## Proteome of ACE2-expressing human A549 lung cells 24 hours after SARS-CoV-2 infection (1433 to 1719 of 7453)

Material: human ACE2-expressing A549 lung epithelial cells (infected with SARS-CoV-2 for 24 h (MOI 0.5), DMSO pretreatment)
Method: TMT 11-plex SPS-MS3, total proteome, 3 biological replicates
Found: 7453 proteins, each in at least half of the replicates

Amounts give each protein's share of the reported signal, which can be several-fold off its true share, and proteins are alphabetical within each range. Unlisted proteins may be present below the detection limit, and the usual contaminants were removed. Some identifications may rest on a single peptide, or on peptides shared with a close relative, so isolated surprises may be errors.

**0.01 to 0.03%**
Gene,Protein id,Name
ABCD3,P28288,ATP-binding cassette sub-family D member 3
ACADSB,P45954,"Short/branched chain specific acyl-CoA dehydrogenase, mitochondrial"
ACBD5,Q5T8D3,Acyl-CoA-binding domain-containing protein 5
ACOT13,Q9NPJ3,Acyl-coenzyme A thioesterase 13
ACP1,P24666,Low molecular weight phosphotyrosine protein phosphatase
ADNP,Q9H2P0,Activity-dependent neuroprotector homeobox protein
AIMP2,Q13155,Aminoacyl tRNA synthase complex-interacting multifunctional protein 2
ALDH16A1,Q8IZ83,Aldehyde dehydrogenase family 16 member A1
ALDH6A1,Q02252,"Methylmalonate-semialdehyde/malonate-semialdehyde dehydrogenase [acylating], mitochondrial"
ANKHD1,Q8IWZ3,Ankyrin repeat and KH domain-containing protein 1
ANLN,Q9NQW6,Anillin
APRT,P07741,Adenine phosphoribosyltransferase
ARF4,P18085,ADP-ribosylation factor 4
ARFGAP1,Q8N6T3,ADP-ribosylation factor GTPase-activating protein 1
ARHGAP1,Q07960,Rho GTPase-activating protein 1
ARHGEF7,Q14155,Rho guanine nucleotide exchange factor 7
ASCC3,Q8N3C0,Activating signal cointegrator 1 complex subunit 3
ASH2L,Q9UBL3,Set1/Ash2 histone methyltransferase complex subunit ASH2
ASNS,P08243,Asparagine synthetase [glutamine-hydrolyzing]
ATAD1,Q8NBU5,Outer mitochondrial transmembrane helix translocase
ATP6V1B2,P21281,"V-type proton ATPase subunit B, brain isoform"
ATP6V1C1,P21283,V-type proton ATPase subunit C 1
ATXN10,Q9UBB4,Ataxin-10
BAG2,O95816,BAG family molecular chaperone regulator 2
BAG6,P46379,Large proline-rich protein BAG6
BANF1,O75531,Barrier-to-autointegration factor
BMS1,Q14692,Ribosome biogenesis protein BMS1 homolog
BPNT1,O95861,"3'(2'),5'-bisphosphate nucleotidase 1"
BPNT2,Q9NX62,"Golgi-resident adenosine 3',5'-bisphosphate 3'-phosphatase"
BTF3L4,Q96K17,Transcription factor BTF3 homolog 4
BUB3,O43684,Mitotic checkpoint protein BUB3
CAB39,Q9Y376,Calcium-binding protein 39
CAMK2B,Q13554,Calcium/calmodulin-dependent protein kinase type II subunit beta
CAPG,P40121,Macrophage-capping protein
CCDC25,Q86WR0,Coiled-coil domain-containing protein 25
CD59,P13987,CD59 glycoprotein
CDC42,P60953,Cell division control protein 42 homolog
CDK11B,P21127,Cyclin-dependent kinase 11B
CELF1,Q92879,CUGBP Elav-like family member 1
CEMIP2,Q9UHN6,Cell surface hyaluronidase CEMIP2
CEP170,Q5SW79,Centrosomal protein of 170 kDa
CHMP1A,Q9HD42,Charged multivesicular body protein 1a
CHMP1B,Q7LBR1,Charged multivesicular body protein 1b
CIT,O14578,Citron Rho-interacting kinase
CLASP2,O75122,CLIP-associating protein 2
CLIC4,Q9Y696,Chloride intracellular channel protein 4
CMPK1,P30085,UMP-CMP kinase
CNBP,P62633,CCHC-type zinc finger nucleic acid binding protein
COASY,Q13057,Bifunctional coenzyme A synthase
COMT,P21964,Catechol O-methyltransferase
COPE,O14579,Coatomer subunit epsilon
COPS5,Q92905,COP9 signalosome complex subunit 5
COX6C,P09669,Cytochrome c oxidase subunit 6C
CPOX,P36551,"Oxygen-dependent coproporphyrinogen-III oxidase, mitochondrial"
CRIP2,P52943,Cysteine-rich protein 2
CSNK2B,P67870,Casein kinase II subunit beta
CSTF1,Q05048,Cleavage stimulation factor subunit 1
CTR9,Q6PD62,RNA polymerase-associated protein CTR9 homolog
CUL4A,Q13619,Cullin-4A
CZIB,Q9NWV4,CXXC motif containing zinc binding protein
DBN1,Q16643,Drebrin
DCBLD2,Q96PD2,"Discoidin, CUB and LCCL domain-containing protein 2"
DDAH2,O95865,Putative hydrolase DDAH2
DDX18,Q9NVP1,ATP-dependent RNA helicase DDX18
DDX54,Q8TDD1,ATP-dependent RNA helicase DDX54
DERA,Q9Y315,Deoxyribose-phosphate aldolase
DHCR7,Q9UBM7,7-dehydrocholesterol reductase
DIABLO,Q9NR28,Diablo IAP-binding mitochondrial protein
DIDO1,Q9BTC0,Death-inducer obliterator 1
DNAJC3,Q13217,DnaJ homolog subfamily C member 3
DOCK5,Q9H7D0,Dedicator of cytokinesis protein 5
DOCK7,Q96N67,Dedicator of cytokinesis protein 7
DRG1,Q9Y295,Developmentally-regulated GTP-binding protein 1
DRG2,P55039,Developmentally-regulated GTP-binding protein 2
DUSP3,P51452,Dual specificity protein phosphatase 3
DUT,P33316,"Deoxyuridine 5'-triphosphate nucleotidohydrolase, mitochondrial"
EBNA1BP2,Q99848,Probable rRNA-processing protein EBP2
EFHD2,Q96C19,EF-hand domain-containing protein D2
EGLN1,Q9GZT9,Egl nine homolog 1
EIF2B1,Q14232,Translation initiation factor eIF2B subunit alpha
EIF3F,O00303,Eukaryotic translation initiation factor 3 subunit F
EIF3M,Q7L2H7,Eukaryotic translation initiation factor 3 subunit M
EIF4G3,O43432,Eukaryotic translation initiation factor 4 gamma 3
EIF6,P56537,Eukaryotic translation initiation factor 6
ELOC,Q15369,Elongin-C
EMD,P50402,Emerin
ERGIC1,Q969X5,Endoplasmic reticulum-Golgi intermediate compartment protein 1
ERLEC1,Q96DZ1,Endoplasmic reticulum lectin 1
ERMP1,Q7Z2K6,Endoplasmic reticulum metallopeptidase 1
ESF1,Q9H501,ESF1 homolog
EXOSC7,Q15024,Exosome complex component RRP42
FAF2,Q96CS3,FAS-associated factor 2
FAHD2A,Q96GK7,"Oxaloacetate tautomerase FAHD2A, mitochondrial"
FAM107B,Q9H098,Protein FAM107B
FAU,P62861,Ubiquitin-like FUBI-ribosomal protein eS30 fusion protein
FECH,P22830,"Ferrochelatase, mitochondrial"
FXR2,P51116,RNA-binding protein FXR2
G3BP2,Q9UN86,Ras GTPase-activating protein-binding protein 2
GADD45GIP1,Q8TAE8,Large ribosomal subunit protein mL64
GAR1,Q9NY12,H/ACA ribonucleoprotein complex subunit 1
GCC2,Q8IWJ2,GRIP and coiled-coil domain-containing protein 2
GFM1,Q96RP9,"Elongation factor G, mitochondrial"
GIT1,Q9Y2X7,ARF GTPase-activating protein GIT1
GMFB,P60983,Glia maturation factor beta
GNL3,Q9BVP2,Guanine nucleotide-binding protein-like 3
GOLGA3,Q08378,Golgin subfamily A member 3
GORASP2,Q9H8Y8,Golgi reassembly-stacking protein 2
GPS1,Q13098,COP9 signalosome complex subunit 1
GRB2,P62993,Growth factor receptor-bound protein 2
GSDME,O60443,Gasdermin-E
GTF3C3,Q9Y5Q9,General transcription factor 3C polypeptide 3
H2AC21,Q8IUE6,Histone H2A type 2-B
HACD3,Q9P035,Very-long-chain (3R)-3-hydroxyacyl-CoA dehydratase 3
HAGH,Q16775,"Hydroxyacylglutathione hydrolase, mitochondrial"
HCCS,P53701,Holocytochrome c-type synthase
HDAC2,Q92769,Histone deacetylase 2
HDGFL2,Q7Z4V5,Hepatoma-derived growth factor-related protein 2
HEBP1,Q9NRV9,Heme-binding protein 1
HEXIM1,O94992,Protein HEXIM1
HLA-A,P04439,"HLA class I histocompatibility antigen, A alpha chain"
HMBS,P08397,Porphobilinogen deaminase
HMGN1,P05114,Non-histone chromosomal protein HMG-14
HMOX1,P09601,Heme oxygenase 1
HPGD,P15428,15-hydroxyprostaglandin dehydrogenase [NAD(+)]
HSD17B11,Q8NBQ5,Estradiol 17-beta-dehydrogenase 11
HSD17B12,Q53GQ0,Very-long-chain 3-oxoacyl-CoA reductase
IDI1,Q13907,Isopentenyl-diphosphate Delta-isomerase 1
IMUP,Q9GZP8,Immortalization up-regulated protein
ITGA6,P23229,Integrin alpha-6
KIF11,P52732,Kinesin-like protein KIF11
KPNA1,P52294,Importin subunit alpha-5
KPNA6,O60684,Importin subunit alpha-7
LBR,Q14739,Delta(14)-sterol reductase LBR
LMCD1,Q9NZU5,LIM and cysteine-rich domains protein 1
LONP1,P36776,"Lon protease homolog, mitochondrial"
LRBA,P50851,Lipopolysaccharide-responsive and beige-like anchor protein
LSM14A,Q8ND56,Protein LSM14 homolog A
MAT2B,Q9NZL9,Methionine adenosyltransferase 2 subunit beta
METAP1,P53582,Methionine aminopeptidase 1
MID1,O15344,E3 ubiquitin-protein ligase Midline-1
MIPEP,Q99797,Mitochondrial intermediate peptidase
MLH1,P40692,DNA mismatch repair protein Mlh1
MRPS2,Q9Y399,Small ribosomal subunit protein uS2m
MRPS31,Q92665,Small ribosomal subunit protein mS31
MRPS34,P82930,Small ribosomal subunit protein mS34
MT-CO2,P00403,Cytochrome c oxidase subunit 2
MYEF2,Q9P2K5,Myelin expression factor 2
MYO15B,Q96JP2,Unconventional myosin-XVB
NAA35,Q5VZE5,"N-alpha-acetyltransferase 35, NatC auxiliary subunit"
NBN,O60934,Nibrin
NCAPG,Q9BPX3,Condensin complex subunit 3
NCAPH,Q15003,Condensin complex subunit 2
NDUFA10,O95299,"NADH dehydrogenase [ubiquinone] 1 alpha subcomplex subunit 10, mitochondrial"
NDUFB5,O43674,"NADH dehydrogenase [ubiquinone] 1 beta subcomplex subunit 5, mitochondrial"
NDUFS4,O43181,"NADH dehydrogenase [ubiquinone] iron-sulfur protein 4, mitochondrial"
NDUFV2,P19404,"NADH dehydrogenase [ubiquinone] flavoprotein 2, mitochondrial"
NENF,Q9UMX5,Neudesin
NIFK,Q9BYG3,MKI67 FHA domain-interacting nucleolar phosphoprotein
NME1,P15531,Nucleoside diphosphate kinase A
NMI,Q13287,N-myc-interactor
NOP14,P78316,Nucleolar protein 14
NSMCE3,Q96MG7,Non-structural maintenance of chromosomes element 3 homolog
NUFIP2,Q7Z417,FMR1-interacting protein NUFIP2
NUP88,Q99567,Nuclear pore complex protein Nup88
NUTF2,P61970,Nuclear transport factor 2
OAT,P04181,"Ornithine aminotransferase, mitochondrial"
OCIAD1,Q9NX40,OCIA domain-containing protein 1
OGFR,Q9NZT2,Opioid growth factor receptor
P4HA2,O15460,Prolyl 4-hydroxylase subunit alpha-2
PALLD,Q8WX93,Palladin
PALM2AKAP2,Q9Y2D5,PALM2-AKAP2 fusion protein
PAPOLA,P51003,Poly(A) polymerase alpha
PAPSS1,O43252,Bifunctional 3'-phosphoadenosine 5'-phosphosulfate synthase 1
PARN,O95453,Poly(A)-specific ribonuclease PARN
PBK,Q96KB5,Lymphokine-activated killer T-cell-originated protein kinase
PC,P11498,"Pyruvate carboxylase, mitochondrial"
PCMT1,P22061,Protein-L-isoaspartate(D-aspartate) O-methyltransferase
PDE4D,Q08499,"3',5'-cyclic-AMP phosphodiesterase 4D"
PDLIM7,Q9NR12,PDZ and LIM domain protein 7
PDS5B,Q9NTI5,Sister chromatid cohesion protein PDS5 homolog B
PELP1,Q8IZL8,"Proline-, glutamic acid- and leucine-rich protein 1"
PFKM,P08237,"ATP-dependent 6-phosphofructokinase, muscle type"
PGAM5,Q96HS1,"Serine/threonine-protein phosphatase PGAM5, mitochondrial"
PHF6,Q8IWS0,PHD finger protein 6
PHKB,Q93100,Phosphorylase b kinase regulatory subunit beta
PKP3,Q9Y446,Plakophilin-3
PLXNB2,O15031,Plexin-B2
PMVK,Q15126,Phosphomevalonate kinase
POFUT1,Q9H488,GDP-fucose protein O-fucosyltransferase 1
POLD1,P28340,DNA polymerase delta catalytic subunit
POLDIP2,Q9Y2S7,Polymerase delta-interacting protein 2
POLDIP3,Q9BY77,Polymerase delta-interacting protein 3
POLR1A,O95602,DNA-directed RNA polymerase I subunit RPA1
POLR1G,O15446,DNA-directed RNA polymerase I subunit RPA34
POP1,Q99575,Ribonucleases P/MRP protein subunit POP1
PPIF,P30405,"Peptidyl-prolyl cis-trans isomerase F, mitochondrial"
PPME1,Q9Y570,Protein phosphatase methylesterase 1
PPP1R9B,Q96SB3,Neurabin-2
PPP2R5D,Q14738,Serine/threonine-protein phosphatase 2A 56 kDa regulatory subunit delta isoform
PREP,P48147,Prolyl endopeptidase
PRKAA1,Q13131,5'-AMP-activated protein kinase catalytic subunit alpha-1
PRMT5,O14744,Protein arginine N-methyltransferase 5
PRPF31,Q8WWY3,U4/U6 small nuclear ribonucleoprotein Prp31
PRPSAP1,Q14558,Phosphoribosyl pyrophosphate synthase-associated protein 1
PSMB6,P28072,Proteasome subunit beta type-6
PSMD7,P51665,26S proteasome non-ATPase regulatory subunit 7
PTBP1,P26599,Polypyrimidine tract-binding protein 1
PTCD3,Q96EY7,Small ribosomal subunit protein mS39
PTGR2,Q8N8N7,Prostaglandin reductase 2
QDPR,P09417,Dihydropteridine reductase
QNG1,Q5T6V5,Queuosine 5'-phosphate N-glycosylase/hydrolase
RAB2B,Q8WUD1,Ras-related protein Rab-2B
RAB35,Q15286,Ras-related protein Rab-35
RACGAP1,Q9H0H5,Rac GTPase-activating protein 1
RAD21,O60216,Double-strand-break repair protein rad21 homolog
RBM4,Q9BWF3,RNA-binding protein 4
RBM42,Q9BTD8,RNA-binding protein 42
RPL38,P63173,Large ribosomal subunit protein eL38
RPS14,P62263,Small ribosomal subunit protein uS11
RPS6KA1,Q15418,Ribosomal protein S6 kinase alpha-1
RRP8,O43159,Ribosomal RNA-processing protein 8
RSU1,Q15404,Ras suppressor protein 1
SAMM50,Q9Y512,Sorting and assembly machinery component 50 homolog
SCARB1,Q8WTV0,Scavenger receptor class B member 1
SCARB2,Q14108,Lysosome membrane protein 2
SEC16A,O15027,Protein transport protein Sec16A
SERPINH1,P50454,Serpin H1
SFXN3,Q9BWM7,Sideroflexin-3
SGPL1,O95470,Sphingosine-1-phosphate lyase 1
SH3KBP1,Q96B97,SH3 domain-containing kinase-binding protein 1
SIPA1L3,O60292,Signal-induced proliferation-associated 1-like protein 3
SLC2A1,P11166,"Solute carrier family 2, facilitated glucose transporter member 1"
SLC7A5,Q01650,Large neutral amino acids transporter small subunit 1
SMAP,O00193,Small acidic protein
SMARCA2,P51531,SWI/SNF-related matrix-associated actin-dependent regulator of chromatin subfamily A member 2
SMU1,Q2TAY7,WD40 repeat-containing protein SMU1
SNX5,Q9Y5X3,Sorting nexin-5
SON,P18583,Protein SON
SPECC1L,Q69YQ0,Cytospin-A
SRP14,P37108,Signal recognition particle 14 kDa protein
SRP19,P09132,Signal recognition particle 19 kDa protein
SRP54,P61011,Signal recognition particle subunit SRP54
SRP9,P49458,Signal recognition particle 9 kDa protein
SRPK2,P78362,SRSF protein kinase 2
SRSF4,Q08170,Serine/arginine-rich splicing factor 4
SRSF7,Q16629,Serine/arginine-rich splicing factor 7
STBD1,O95210,Starch-binding domain-containing protein 1
STIM1,Q13586,Stromal interaction molecule 1
STXBP3,O00186,Syntaxin-binding protein 3
SYAP1,Q96A49,Synapse-associated protein 1
SYNM,O15061,Synemin
TACC1,O75410,Transforming acidic coiled-coil-containing protein 1
TACC2,O95359,Transforming acidic coiled-coil-containing protein 2
TAX1BP1,Q86VP1,Tax1-binding protein 1
TBC1D13,Q9NVG8,TBC1 domain family member 13
TBRG4,Q969Z0,FAST kinase domain-containing protein 4
TCEA1,P23193,Transcription elongation factor A protein 1
THUMPD3,Q9BV44,tRNA (guanine(6)-N(2))-methyltransferase THUMP3
TKFC,Q3LXA3,Triokinase/FMN cyclase
TRAF2,Q12933,TNF receptor-associated factor 2
TRIOBP,Q9H2D6,TRIO and F-actin-binding protein
TRIP11,Q15643,Thyroid receptor-interacting protein 11
TSG101,Q99816,Tumor susceptibility gene 101 protein
TTLL12,Q14166,Tubulin--tyrosine ligase-like protein 12
TTN,Q8WZ42,Titin
TUBG1,P23258,Tubulin gamma-1 chain
U2AF1,Q01081,Splicing factor U2AF 35 kDa subunit
UBE2H,P62256,Ubiquitin-conjugating enzyme E2 H
UBFD1,O14562,Ubiquitin domain-containing protein UBFD1
UCHL3,P15374,Ubiquitin carboxyl-terminal hydrolase isozyme L3
UCHL5,Q9Y5K5,Ubiquitin carboxyl-terminal hydrolase isozyme L5
UQCRQ,O14949,Cytochrome b-c1 complex subunit 8
USP14,P54578,Ubiquitin carboxyl-terminal hydrolase 14
USP15,Q9Y4E8,Ubiquitin carboxyl-terminal hydrolase 15
USP47,Q96K76,Ubiquitin carboxyl-terminal hydrolase 47
UTP15,Q8TED0,U3 small nucleolar RNA-associated protein 15 homolog
UTP20,O75691,Small subunit processome component 20 homolog
VCAN,P13611,Versican core protein
WASH2P,Q6VEQ5,WAS protein family homolog 2
WASHC4,Q2M389,WASH complex subunit 4
WDR44,Q5JSH3,WD repeat-containing protein 44
WDR70,Q9NW82,WD repeat-containing protein 70
XRCC1,P18887,DNA repair protein XRCC1
YES1,P07947,Tyrosine-protein kinase Yes
ZC3H15,Q8WU90,Zinc finger CCCH domain-containing protein 15
ZNF638,Q14966,Zinc finger protein 638
ZZEF1,O43149,Zinc finger ZZ-type and EF-hand domain-containing protein 1